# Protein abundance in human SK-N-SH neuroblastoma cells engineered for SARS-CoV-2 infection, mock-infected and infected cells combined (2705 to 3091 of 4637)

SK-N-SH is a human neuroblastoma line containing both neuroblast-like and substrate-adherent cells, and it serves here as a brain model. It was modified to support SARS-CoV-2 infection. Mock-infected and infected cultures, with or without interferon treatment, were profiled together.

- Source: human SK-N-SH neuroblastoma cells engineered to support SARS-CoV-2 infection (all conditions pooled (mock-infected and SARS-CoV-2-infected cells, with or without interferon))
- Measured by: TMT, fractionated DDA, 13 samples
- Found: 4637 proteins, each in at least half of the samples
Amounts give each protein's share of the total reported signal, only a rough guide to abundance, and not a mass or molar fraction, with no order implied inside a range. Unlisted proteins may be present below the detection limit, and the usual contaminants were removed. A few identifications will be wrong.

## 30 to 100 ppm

| Gene | Protein id | Description |
| --- | --- | --- |
| AARS2 | Q5JTZ9 | Alanine--tRNA ligase, mitochondrial |
| ABCD3 | P28288 | ATP-binding cassette sub-family D member 3 |
| ABHD11 | Q8NFV4 | sn-1-specific diacylglycerol lipase ABHD11 |
| ABRAXAS2 | Q15018 | BRISC complex subunit Abraxas 2 |
| ACAP2 | Q15057 | Arf-GAP with coiled-coil, ANK repeat and PH domain-containing protein 2 |
| ACBD5 | Q5T8D3 | Acyl-CoA-binding domain-containing protein 5 |
| ACBD6 | Q9BR61 | Acyl-CoA-binding domain-containing protein 6 |
| ADA | P00813 | Adenosine deaminase |
| ADARB1 | P78563 | Double-stranded RNA-specific editase 1 |
| AFG1L | Q8WV93 | AFG1-like ATPase |
| AIDA | Q96BJ3 | Axin interactor, dorsalization-associated protein |
| ALAD | P13716 | Delta-aminolevulinic acid dehydratase |
| ANTXR2 | P58335 | Anthrax toxin receptor 2 |
| AP3S1 | Q92572 | AP-3 complex subunit sigma-1 |
| APIP | Q96GX9 | Methylthioribulose-1-phosphate dehydratase |
| APOL2 | Q9BQE5 | Apolipoprotein L2 |
| APOO | Q9BUR5 | MICOS complex subunit MIC26 |
| ARAF/RAF1 | P10398 | Serine/threonine-protein kinase A-Raf |
| ARHGAP35 | Q9NRY4 | Rho GTPase-activating protein 35 |
| ARHGAP5 | Q13017 | Rho GTPase-activating protein 5 |
| ARHGEF11 | O15085 | Rho guanine nucleotide exchange factor 11 |
| ARPC1A | Q92747 | Actin-related protein 2/3 complex subunit 1A |
| ASMTL | O95671 | Probable bifunctional dTTP/UTP pyrophosphatase/methyltransferase protein |
| ATE1 | O95260 | Arginyl-tRNA--protein transferase 1 |
| ATG3 | Q9NT62 | Ubiquitin-like-conjugating enzyme ATG3 |
| ATP6V0A1 | Q93050 | V-type proton ATPase 116 kDa subunit a 1 |
| ATP6V1G1 | O75348 | V-type proton ATPase subunit G 1 |
| ATXN3 | P54252 | Ataxin-3 |
| AUP1 | Q9Y679 | Lipid droplet-regulating VLDL assembly factor AUP1 |
| BABAM1 | Q9NWV8 | BRISC and BRCA1-A complex member 1 |
| BAZ1A | Q9NRL2 | Bromodomain adjacent to zinc finger domain protein 1A |
| BCKDK | O14874 | Branched-chain alpha-ketoacid dehydrogenase kinase |
| BID | P55957 | BH3-interacting domain death agonist |
| BLOC1S1 | P78537 | Biogenesis of lysosome-related organelles complex 1 subunit 1 |
| BNIP1 | Q12981 | Vesicle transport protein SEC20 |
| BPTF | Q12830 | Nucleosome-remodeling factor subunit BPTF |
| BROX | Q5VW32 | BRO1 domain-containing protein BROX |
| C11orf96 | Q7Z7L8 | Uncharacterized protein C11orf96 |
| C1D | Q13901 | Nuclear nucleic acid-binding protein C1D |
| C2orf49 | Q9BVC5 | Ashwin |
| C8orf82 | Q6P1X6 | UPF0598 protein C8orf82 |
| CAPN5 | O15484 | Calpain-5 |
| CBFB | Q13951 | Core-binding factor subunit beta |
| CBL | P22681 | E3 ubiquitin-protein ligase CBL |
| CBLL1 | Q75N03 | E3 ubiquitin-protein ligase Hakai |
| CBR4 | Q8N4T8 | 3-oxoacyl-[acyl-carrier-protein] reductase |
| CC2D1A | Q6P1N0 | Coiled-coil and C2 domain-containing protein 1A |
| CCDC43 | Q96MW1 | Coiled-coil domain-containing protein 43 |
| CCDC51 | Q96ER9 | Mitochondrial potassium channel |
| CCDC88A | Q3V6T2 | Girdin |
| CCDC9 | Q9Y3X0 | Coiled-coil domain-containing protein 9 |
| CCDC91 | Q7Z6B0 | Coiled-coil domain-containing protein 91 |
| CDC23 | Q9UJX2 | Cell division cycle protein 23 homolog |
| CDK2 | P24941 | Cyclin-dependent kinase 2 |
| CDK4 | P11802 | Cyclin-dependent kinase 4 |
| CDKN1A | P38936 | Cyclin-dependent kinase inhibitor 1 |
| CEP131 | Q9UPN4 | Centrosomal protein of 131 kDa |
| CHCHD2/CHCHD2P9 | Q9Y6H1 | Coiled-coil-helix-coiled-coil-helix domain-containing protein 2 |
| CHD1 | O14646 | Chromodomain-helicase-DNA-binding protein 1 |
| CHMP1B | Q7LBR1 | Charged multivesicular body protein 1b |
| CHMP3 | Q9Y3E7 | Charged multivesicular body protein 3 |
| CIAO1 | O76071 | Probable cytosolic iron-sulfur protein assembly protein CIAO1 |
| CKMT1A | P12532 | Creatine kinase U-type, mitochondrial |
| CKS2 | P33552 | Cyclin-dependent kinases regulatory subunit 2 |
| CLASP2 | O75122 | CLIP-associating protein 2 |
| CNOT10 | Q9H9A5 | CCR4-NOT transcription complex subunit 10 |
| CNPY4 | Q8N129 | Protein canopy homolog 4 |
| CNTNAP1 | P78357 | Contactin-associated protein 1 |
| COG4 | Q9H9E3 | Conserved oligomeric Golgi complex subunit 4 |
| COG5 | Q9UP83 | Conserved oligomeric Golgi complex subunit 5 |
| COL6A3 | P12111 | Collagen alpha-3(VI) chain |
| COL7A1 | Q02388 | Collagen alpha-1(VII) chain |
| COX20 | Q5RI15 | Cytochrome c oxidase assembly protein COX20, mitochondrial |
| CPNE1 | Q99829 | Copine-1 |
| CREBBP/EP300 | Q92793 | CREB-binding protein |
| CRNKL1 | Q9BZJ0 | Crooked neck-like protein 1 |
| CRYZL1 | O95825 | Quinone oxidoreductase-like protein 1 |
| CSNK1A1/CSNK1A1L | P48729 | Casein kinase I isoform alpha |
| CTBP2 | P56545 | C-terminal-binding protein 2 |
| CTDP1 | Q9Y5B0 | RNA polymerase II subunit A C-terminal domain phosphatase |
| CTPS2 | Q9NRF8 | CTP synthase 2 |
| CTSL/CTSL3P | P07711 | Procathepsin L |
| CUX1 | Q13948 | Protein CASP |
| CWC15 | Q9P013 | Spliceosome-associated protein CWC15 homolog |
| CWC27 | Q6UX04 | Spliceosome-associated protein CWC27 homolog |
| CYC1 | P08574 | Cytochrome c1, heme protein, mitochondrial |
| DARS2 | Q6PI48 | Aspartate--tRNA ligase, mitochondrial |
| DCAF13 | Q9NV06 | DDB1- and CUL4-associated factor 13 |
| DCBLD2 | Q96PD2 | Discoidin, CUB and LCCL domain-containing protein 2 |
| DCK | P27707 | Deoxycytidine kinase |
| DDX20 | Q9UHI6 | Probable ATP-dependent RNA helicase DDX20 |
| DDX47 | Q9H0S4 | Probable ATP-dependent RNA helicase DDX47 |
| DDX54 | Q8TDD1 | ATP-dependent RNA helicase DDX54 |
| DGKA | P23743 | Diacylglycerol kinase alpha |
| DHX29 | Q7Z478 | ATP-dependent RNA helicase DHX29 |
| DHX36 | Q9H2U1 | ATP-dependent DNA/RNA helicase DHX36 |
| DHX57 | Q6P158 | Putative ATP-dependent RNA helicase DHX57 |
| DNAJC11 | Q9NVH1 | DnaJ homolog subfamily C member 11 |
| DNMBP | Q6XZF7 | Dynamin-binding protein |
| DPCD | Q9BVM2 | Protein DPCD |
| DPF2 | Q92785 | Zinc finger protein ubi-d4 |
| DPP7 | Q9UHL4 | Dipeptidyl peptidase 2 |
| DPY19L1 | Q2PZI1 | Protein C-mannosyl-transferase DPY19L1 |
| DTD1 | Q8TEA8 | D-aminoacyl-tRNA deacylase 1 |
| DUS3L | Q96G46 | tRNA-dihydrouridine(47) synthase [NAD(P)(+)]-like |
| DUSP12 | Q9UNI6 | Dual specificity protein phosphatase 12 |
| DYNLL2 | Q96FJ2 | Dynein light chain 2, cytoplasmic |
| EIF4A2 | Q14240 | Eukaryotic initiation factor 4A-II |
| EMC1 | Q8N766 | ER membrane protein complex subunit 1 |
| EMC10 | Q5UCC4 | ER membrane protein complex subunit 10 |
| EPHA2 | P29317 | Ephrin type-A receptor 2 |
| EPHX1 | P07099 | Epoxide hydrolase 1 |
| ERI1 | Q8IV48 | 3'-5' exoribonuclease 1 |
| ESF1 | Q9H501 | ESF1 homolog |
| EXOC3 | O60645 | Exocyst complex component 3 |
| EXOC4 | Q96A65 | Exocyst complex component 4 |
| EXOSC1 | Q9Y3B2 | Exosome complex component CSL4 |
| EXOSC3 | Q9NQT5 | Exosome complex component RRP40 |
| EXOSC5 | Q9NQT4 | Exosome complex component RRP46 |
| EXOSC6 | Q5RKV6 | Exosome complex component MTR3 |
| FAM114A2 | Q9NRY5 | Protein FAM114A2 |
| FAM120C | Q9NX05 | Constitutive coactivator of PPAR-gamma-like protein 2 |
| FAM136A | Q96C01 | Protein FAM136A |
| FAM162A | Q96A26 | Protein FAM162A |
| FCF1 | Q9Y324 | rRNA-processing protein FCF1 homolog |
| FDX1 | P10109 | Adrenodoxin, mitochondrial |
| FMR1 | Q06787 | Fragile X messenger ribonucleoprotein 1 |
| FNDC3A | Q9Y2H6 | Fibronectin type-III domain-containing protein 3A |
| FRMD6 | Q96NE9 | FERM domain-containing protein 6 |
| FUCA2 | Q9BTY2 | Plasma alpha-L-fucosidase |
| GAK | O14976 | Cyclin-G-associated kinase |
| GALM | Q96C23 | Galactose mutarotase |
| GBF1 | Q92538 | Golgi-specific brefeldin A-resistance guanine nucleotide exchange factor 1 |
| GDF15 | Q99988 | Growth/differentiation factor 15 |
| GEMIN5 | Q8TEQ6 | Gem-associated protein 5 |
| GEMIN6 | Q8WXD5 | Gem-associated protein 6 |
| GNG2 | P59768 | Guanine nucleotide-binding protein G(I)/G(S)/G(O) subunit gamma-2 |
| GNL3L | Q9NVN8 | Guanine nucleotide-binding protein-like 3-like protein |
| GOSR2 | O14653 | Golgi SNAP receptor complex member 2 |
| GPRIN1 | Q7Z2K8 | G protein-regulated inducer of neurite outgrowth 1 |
| GPSM1 | Q86YR5 | G-protein-signaling modulator 1 |
| GPX8 | Q8TED1 | Probable glutathione peroxidase 8 |
| GTF2B | Q00403 | Transcription initiation factor IIB |
| GTF3C2 | Q8WUA4 | General transcription factor 3C polypeptide 2 |
| GTF3C5 | Q9Y5Q8 | General transcription factor 3C polypeptide 5 |
| GULP1 | Q9UBP9 | PTB domain-containing engulfment adapter protein 1 |
| H2AZ2/H2AZ1 | Q71UI9 | Histone H2A.V |
| HDHD5 | Q9BXW7 | Haloacid dehalogenase-like hydrolase domain-containing 5 |
| HECTD1 | Q9ULT8 | E3 ubiquitin-protein ligase HECTD1 |
| HIKESHI | Q53FT3 | Protein Hikeshi |
| HS2ST1 | Q7LGA3 | Heparan sulfate 2-O-sulfotransferase 1 |
| HSD17B12 | Q53GQ0 | Very-long-chain 3-oxoacyl-CoA reductase |
| HTRA2 | O43464 | Serine protease HTRA2, mitochondrial |
| IGBP1 | P78318 | Immunoglobulin-binding protein 1 |
| IMP3 | Q9NV31 | U3 small nucleolar ribonucleoprotein protein IMP3 |
| INF2 | Q27J81 | Inverted formin-2 |
| IPO9 | Q96P70 | Importin-9 |
| ITCH | Q96J02 | E3 ubiquitin-protein ligase Itchy homolog |
| ITGA6 | P23229 | Integrin alpha-6 |
| ITGB3 | P05106 | Integrin beta-3 |
| ITSN1 | Q15811 | Intersectin-1 |
| KAT8 | Q9H7Z6 | Histone acetyltransferase KAT8 |
| KHDRBS3 | O75525 | KH domain-containing, RNA-binding, signal transduction-associated protein 3 |
| KIF4A/KIF4B | O95239 | Chromosome-associated kinesin KIF4A |
| KIFBP | Q96EK5 | KIF-binding protein |
| KIFC1 | Q9BW19 | Kinesin-like protein KIFC1 |
| KPNA4 | O00629 | Importin subunit alpha-3 |
| LACTB2 | Q53H82 | Endoribonuclease LACTB2 |
| LAMP2 | P13473 | Lysosome-associated membrane glycoprotein 2 |
| LAMTOR5 | O43504 | Ragulator complex protein LAMTOR5 |
| LBR | Q14739 | Delta(14)-sterol reductase LBR |
| LIN7C/LIN7A | Q9NUP9 | Protein lin-7 homolog C |
| LLGL1 | Q15334 | Lethal(2) giant larvae protein homolog 1 |
| LMOD1 | P29536 | Leiomodin-1 |
| LRRFIP2 | Q9Y608 | Leucine-rich repeat flightless-interacting protein 2 |
| LRWD1 | Q9UFC0 | Leucine-rich repeat and WD repeat-containing protein 1 |
| LSM12 | Q3MHD2 | Protein LSM12 |
| LSM14A | Q8ND56 | Protein LSM14 homolog A |
| LSM14B | Q9BX40 | Protein LSM14 homolog B |
| LYN | P07948 | Tyrosine-protein kinase Lyn |
| LYRM7 | Q5U5X0 | Complex III assembly factor LYRM7 |
| MAB21L1/MAB21L2 | Q13394 | Putative nucleotidyltransferase MAB21L1 |
| MAVS | Q7Z434 | Mitochondrial antiviral-signaling protein |
| MAX | P61244 | Protein max |
| MAZ | P56270 | Myc-associated zinc finger protein |
| MBD2 | Q9UBB5 | Methyl-CpG-binding domain protein 2 |
| MCMBP | Q9BTE3 | Mini-chromosome maintenance complex-binding protein |
| MDK | P21741 | Midkine |
| MEMO1 | Q9Y316 | Protein MEMO1 |
| MID1 | O15344 | E3 ubiquitin-protein ligase Midline-1 |
| MMS19 | Q96T76 | MMS19 nucleotide excision repair protein homolog |
| MPHOSPH6 | Q99547 | M-phase phosphoprotein 6 |
| MPI | P34949 | Mannose-6-phosphate isomerase |
| MRPL30 | Q8TCC3 | Large ribosomal subunit protein uL30m |
| MRPL35 | Q9NZE8 | Large ribosomal subunit protein bL35m |
| MRPL40 | Q9NQ50 | Large ribosomal subunit protein mL40 |
| MRPL41 | Q8IXM3 | Large ribosomal subunit protein mL41 |
| MRPS11 | P82912 | Small ribosomal subunit protein uS11m |
| MRPS18B | Q9Y676 | Small ribosomal subunit protein mS40 |
| MRPS25 | P82663 | Small ribosomal subunit protein mS25 |
| MRPS6 | P82932 | Small ribosomal subunit protein bS6m |
| MSRB3 | Q8IXL7 | Methionine-R-sulfoxide reductase B3 |
| MT-CO2 | P00403 | Cytochrome c oxidase subunit 2 |
| MTMR2 | Q13614 | Phosphatidylinositol-3,5-bisphosphate 3-phosphatase MTMR2 |
| MTPAP | Q9NVV4 | Poly(A) RNA polymerase, mitochondrial |
| MVD | P53602 | Diphosphomevalonate decarboxylase |
| NAA25 | Q14CX7 | N-alpha-acetyltransferase 25, NatB auxiliary subunit |
| NAE1 | Q13564 | NEDD8-activating enzyme E1 regulatory subunit |
| NAP1L5 | Q96NT1 | Nucleosome assembly protein 1-like 5 |
| NDUFA13 | Q9P0J0 | NADH dehydrogenase [ubiquinone] 1 alpha subcomplex subunit 13 |
| NDUFAF4 | Q9P032 | NADH dehydrogenase [ubiquinone] 1 alpha subcomplex assembly factor 4 |
| NDUFB11 | Q9NX14 | NADH dehydrogenase [ubiquinone] 1 beta subcomplex subunit 11, mitochondrial |
| NDUFB9 | Q9Y6M9 | NADH dehydrogenase [ubiquinone] 1 beta subcomplex subunit 9 |
| NDUFS2 | O75306 | NADH dehydrogenase [ubiquinone] iron-sulfur protein 2, mitochondrial |
| NECTIN2 | Q92692 | Nectin-2 |
| NELFA | Q9H3P2 | Negative elongation factor A |
| NFU1 | Q9UMS0 | NFU1 iron-sulfur cluster scaffold homolog, mitochondrial |
| NFXL1 | Q6ZNB6 | NF-X1-type zinc finger protein NFXL1 |
| NGDN | Q8NEJ9 | Neuroguidin |
| NNMT | P40261 | Nicotinamide N-methyltransferase |
| NOTCH2 | Q04721 | Neurogenic locus notch homolog protein 2 |
| NRAS | P01111 | GTPase NRas |
| NRBP1 | Q9UHY1 | Nuclear receptor-binding protein |
| NRF1 | Q16656 | Nuclear respiratory factor 1 |
| NRP1 | O14786 | Neuropilin-1 |
| NSMCE1 | Q8WV22 | Non-structural maintenance of chromosomes element 1 homolog |
| NSUN4 | Q96CB9 | 5-cytosine rRNA methyltransferase NSUN4 |
| NT5DC1 | Q5TFE4 | 5'-nucleotidase domain-containing protein 1 |
| NT5DC2 | Q9H857 | 5'-nucleotidase domain-containing protein 2 |
| NTMT1 | Q9BV86 | N-terminal Xaa-Pro-Lys N-methyltransferase 1 |
| NUDT9 | Q9BW91 | ADP-ribose pyrophosphatase, mitochondrial |
| OARD1 | Q9Y530 | ADP-ribose glycohydrolase OARD1 |
| OS9 | Q13438 | Protein OS-9 |
| OTUD4 | Q01804 | OTU domain-containing protein 4 |
| PAAF1 | Q9BRP4 | Proteasomal ATPase-associated factor 1 |
| PARD3 | Q8TEW0 | Partitioning defective 3 homolog |
| PCYOX1 | Q9UHG3 | Prenylcysteine oxidase 1 |
| PDCD10 | Q9BUL8 | Programmed cell death protein 10 |
| PDGFRB | P09619 | Platelet-derived growth factor receptor beta |
| PDHX | O00330 | Pyruvate dehydrogenase protein X component, mitochondrial |
| PDXDC1 | Q6P996 | Pyridoxal-dependent decarboxylase domain-containing protein 1 |
| PHF3 | Q92576 | PHD finger protein 3 |
| PITHD1 | Q9GZP4 | PITH domain-containing protein 1 |
| PLCD1 | P51178 | 1-phosphatidylinositol 4,5-bisphosphate phosphodiesterase delta-1 |
| POGLUT2 | Q6UW63 | Protein O-glucosyltransferase 2 |
| POLQ | O75417 | DNA polymerase theta |
| POLR2D | O15514 | DNA-directed RNA polymerase II subunit RPB4 |
| POLR2J3/POLR2J2/POLR2J | Q9H1A7 | DNA-directed RNA polymerase II subunit RPB11-b2 |
| PPAN | Q9NQ55 | Suppressor of SWI4 1 homolog |
| PPIL4 | Q8WUA2 | Peptidyl-prolyl cis-trans isomerase-like 4 |
| PPP1R11 | O60927 | E3 ubiquitin-protein ligase PPP1R11 |
| PPP1R13L | Q8WUF5 | RelA-associated inhibitor |
| PPP6R3 | Q5H9R7 | Serine/threonine-protein phosphatase 6 regulatory subunit 3 |
| PRPF38A | Q8NAV1 | Pre-mRNA-splicing factor 38A |
| PRPSAP2 | O60256 | Phosphoribosyl pyrophosphate synthase-associated protein 2 |
| PSMB10 | P40306 | Proteasome subunit beta type-10 |
| PSMG1 | O95456 | Proteasome assembly chaperone 1 |
| PSMG4 | Q5JS54 | Proteasome assembly chaperone 4 |
| PSPH | P78330 | Phosphoserine phosphatase |
| PTBP3 | O95758 | Polypyrimidine tract-binding protein 3 |
| PTGS1 | P23219 | Prostaglandin G/H synthase 1 |
| PTK2 | Q05397 | Focal adhesion kinase 1 |
| PTPN2 | P17706 | Tyrosine-protein phosphatase non-receptor type 2 |
| RAB31 | Q13636 | Ras-related protein Rab-31 |
| RAB4A | P20338 | Ras-related protein Rab-4A |
| RAB5A | P20339 | Ras-related protein Rab-5A |
| RAB8A/RAB8B | P61006 | Ras-related protein Rab-8A |
| RABEP1 | Q15276 | Rab GTPase-binding effector protein 1 |
| RABL3 | Q5HYI8 | Rab-like protein 3 |
| RAP1GDS1 | P52306 | Rap1 GTPase-GDP dissociation stimulator 1 |
| RASA1 | P20936 | Ras GTPase-activating protein 1 |
| RASA4/RASA4B | O43374 | Ras GTPase-activating protein 4 |
| RBBP6 | Q7Z6E9 | E3 ubiquitin-protein ligase RBBP6 |
| RBM27 | Q9P2N5 | RNA-binding protein 27 |
| RCN3 | Q96D15 | Reticulocalbin-3 |
| RELB | Q01201 | Transcription factor RelB |
| REPIN1 | Q9BWE0 | DNA-binding protein REPIN1 |
| RFC1 | P35251 | Replication factor C subunit 1 |
| RFC2 | P35250 | Replication factor C subunit 2 |
| RIDA | P52758 | 2-iminobutanoate/2-iminopropanoate deaminase |
| RIOX2 | Q8IUF8 | Ribosomal oxygenase 2 |
| RNF25 | Q96BH1 | E3 ubiquitin-protein ligase RNF25 |
| RP2 | O75695 | Protein XRP2 |
| RPUSD2 | Q8IZ73 | Pseudouridylate synthase RPUSD2 |
| RRAD | P55042 | GTP-binding protein RAD |
| RRP8 | O43159 | Ribosomal RNA-processing protein 8 |
| RRP9 | O43818 | U3 small nucleolar RNA-interacting protein 2 |
| RTCA | O00442 | RNA 3'-terminal phosphate cyclase |
| SAP130 | Q9H0E3 | Histone deacetylase complex subunit SAP130 |
| SCAF11 | Q99590 | Protein SCAF11 |
| SCYL1 | Q96KG9 | N-terminal kinase-like protein |
| SDC4 | P31431 | Syndecan-4 |
| SDF2L1 | Q9HCN8 | Stromal cell-derived factor 2-like protein 1 |
| SDSL | Q96GA7 | Serine dehydratase-like |
| SEC24A | O95486 | Protein transport protein Sec24A |
| SERPINB8 | P50452 | Serpin B8 |
| SF3B4 | Q15427 | Splicing factor 3B subunit 4 |
| SFSWAP | Q12872 | Splicing factor, suppressor of white-apricot homolog |
| SLC12A4 | Q9UP95 | Solute carrier family 12 member 4 |
| SLC1A5 | Q15758 | Neutral amino acid transporter B(0) |
| SLC25A22 | Q9H936 | Mitochondrial glutamate carrier 1 |
| SLC25A4 | P12235 | ADP/ATP translocase 1 |
| SLC35A4 | L0R6Q1 | SLC35A4 upstream open reading frame protein |
| SLC39A14 | Q15043 | Metal cation symporter ZIP14 |
| SLIT1 | O75093 | Slit homolog 1 protein |
| SMAD3/SMAD2/SMAD9 | P84022 | Mothers against decapentaplegic homolog 3 |
| SMC1B | Q8NDV3 | Structural maintenance of chromosomes protein 1B |
| SNRPE | P62304 | Small nuclear ribonucleoprotein E |
| SNX12 | Q9UMY4 | Sorting nexin-12 |
| SPARC | P09486 | SPARC |
| SPC24 | Q8NBT2 | Kinetochore protein Spc24 |
| SPCS3 | P61009 | Signal peptidase complex subunit 3 |
| SQOR | Q9Y6N5 | Sulfide:quinone oxidoreductase, mitochondrial |
| SRA1 | Q9HD15 | Steroid receptor RNA activator 1 |
| SRPK1 | Q96SB4 | SRSF protein kinase 1 |
| SS18 | Q15532 | Protein SSXT |
| SSU72 | Q9NP77 | RNA polymerase II subunit A C-terminal domain phosphatase SSU72 |
| STAU2 | Q9NUL3 | Double-stranded RNA-binding protein Staufen homolog 2 |
| STING1 | Q86WV6 | Stimulator of interferon genes protein |
| STK4 | Q13043 | Serine/threonine-protein kinase 4 |
| STRN4 | Q9NRL3 | Striatin-4 |
| STX10 | O60499 | Syntaxin-10 |
| SURF1 | Q15526 | Surfeit locus protein 1 |
| SYNJ2BP | P57105 | Synaptojanin-2-binding protein |
| TANK | Q92844 | TRAF family member-associated NF-kappa-B activator |
| TAP2 | Q03519 | Antigen peptide transporter 2 |
| TBC1D10B | Q4KMP7 | TBC1 domain family member 10B |
| TBC1D15 | Q8TC07 | TBC1 domain family member 15 |
| TBK1 | Q9UHD2 | Serine/threonine-protein kinase TBK1 |
| TCEAL4 | Q96EI5 | Transcription elongation factor A protein-like 4 |
| TCEAL5 | Q5H9L2 | Transcription elongation factor A protein-like 5 |
| TCF25 | Q9BQ70 | Ribosome quality control complex subunit TCF25 |
| TFB1M | Q8WVM0 | Dimethyladenosine transferase 1, mitochondrial |
| TGFB1 | P01137 | Transforming growth factor beta-1 proprotein |
| THOC2 | Q8NI27 | THO complex subunit 2 |
| THOC6 | Q86W42 | THO complex subunit 6 |
| TK1 | P04183 | Thymidine kinase, cytosolic |
| TLK2 | Q86UE8 | Serine/threonine-protein kinase tousled-like 2 |
| TM9SF4 | Q92544 | Transmembrane 9 superfamily member 4 |
| TMOD1 | P28289 | Tropomodulin-1 |
| TMOD2 | Q9NZR1 | Tropomodulin-2 |
| TMSB15B/TMSB15A | P0CG35 | Thymosin beta-15B |
| TMX2 | Q9Y320 | Thioredoxin-related transmembrane protein 2 |
| TNFAIP8 | O95379 | Tumor necrosis factor alpha-induced protein 8 |
| TOM1L1 | O75674 | TOM1-like protein 1 |
| TOMM20 | Q15388 | Mitochondrial import receptor subunit TOM20 homolog |
| TPMT | P51580 | Thiopurine S-methyltransferase |
| TRAF2 | Q12933 | TNF receptor-associated factor 2 |
| TRIM26 | Q12899 | Tripartite motif-containing protein 26 |
| TRIOBP | Q9H2D6 | TRIO and F-actin-binding protein |
| TRIP11 | Q15643 | Thyroid receptor-interacting protein 11 |
| TRMT1 | Q9NXH9 | tRNA (guanine(26)-N(2))-dimethyltransferase |
| TRMT6 | Q9UJA5 | tRNA (adenine(58)-N(1))-methyltransferase non-catalytic subunit TRM6 |
| TTC9C | Q8N5M4 | Tetratricopeptide repeat protein 9C |
| TXNDC9 | O14530 | Thioredoxin domain-containing protein 9 |
| UBA3 | Q8TBC4 | NEDD8-activating enzyme E1 catalytic subunit |
| UBLCP1 | Q8WVY7 | Ubiquitin-like domain-containing CTD phosphatase 1 |
| UBQLN2 | Q9UHD9 | Ubiquilin-2 |
| UBQLN4 | Q9NRR5 | Ubiquilin-4 |
| UBXN7 | O94888 | UBX domain-containing protein 7 |
| UCHL3 | P15374 | Ubiquitin carboxyl-terminal hydrolase isozyme L3 |
| UQCC2 | Q9BRT2 | Ubiquinol-cytochrome c reductase complex assembly factor 2 |
| USP15 | Q9Y4E8 | Ubiquitin carboxyl-terminal hydrolase 15 |
| USP19 | O94966 | Ubiquitin carboxyl-terminal hydrolase 19 |
| USP24 | Q9UPU5 | Ubiquitin carboxyl-terminal hydrolase 24 |
| USP47 | Q96K76 | Ubiquitin carboxyl-terminal hydrolase 47 |
| UTP20 | O75691 | Small subunit processome component 20 homolog |
| UTP6 | Q9NYH9 | U3 small nucleolar RNA-associated protein 6 homolog |
| VAC14 | Q08AM6 | Protein VAC14 homolog |
| VAMP3 | Q15836 | Vesicle-associated membrane protein 3 |
| VCAM1 | P19320 | Vascular cell adhesion protein 1 |
| VTI1B | Q9UEU0 | Vesicle transport through interaction with t-SNAREs homolog 1B |
| WASH3P/WASH2P/WASH6P/… | C4AMC7 | Putative WAS protein family homolog 3 |
| WBP2 | Q969T9 | WW domain-binding protein 2 |
| WDR44 | Q5JSH3 | WD repeat-containing protein 44 |
| WDR55 | Q9H6Y2 | WD repeat-containing protein 55 |
| WFS1 | O76024 | Wolframin |
| XPC | Q01831 | DNA repair protein complementing XP-C cells |
| XPO7 | Q9UIA9 | Exportin-7 |
| XRCC4 | Q13426 | DNA repair protein XRCC4 |
| XYLT1 | Q86Y38 | Xylosyltransferase 1 |
| ZC3H11A/ZC3H11B | O75152 | Zinc finger CCCH domain-containing protein 11A |
| ZFAND1 | Q8TCF1 | AN1-type zinc finger protein 1 |
| ZMYND8 | Q9ULU4 | MYND-type zinc finger-containing chromatin reader ZMYND8 |
| ZNF384 | Q8TF68 | Zinc finger protein 384 |
| ZNF428 | Q96B54 | Zinc finger protein 428 |
| ZNF579 | Q8NAF0 | Zinc finger protein 579 |